## 5-Hydroxymethyl-2-furoic acid

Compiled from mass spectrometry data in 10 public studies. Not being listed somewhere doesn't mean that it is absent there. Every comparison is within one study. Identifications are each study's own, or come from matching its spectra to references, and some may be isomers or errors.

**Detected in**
urine (Homo sapiens) | 4 studies
blood plasma (Homo sapiens) | 2 studies
cultured cells (Acinetobacter johnsonii) | 1 study
cultured cells (Acinetobacter radioresistens) | 1 study
feces (Homo sapiens) | 1 study
blood plasma (Mus musculus) | 1 study

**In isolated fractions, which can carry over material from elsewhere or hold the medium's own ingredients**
cultured cells, culture medium (Acinetobacter johnsonii) | 1 study
cultured cells, culture medium (Acinetobacter radioresistens) | 1 study
cultured cells, culture medium (Escherichia coli) | 1 study

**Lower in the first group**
urine of healthy omnivorous adult women; 4-day vegetarian diet vs habitual omnivorous diet: 2.8× (n=35)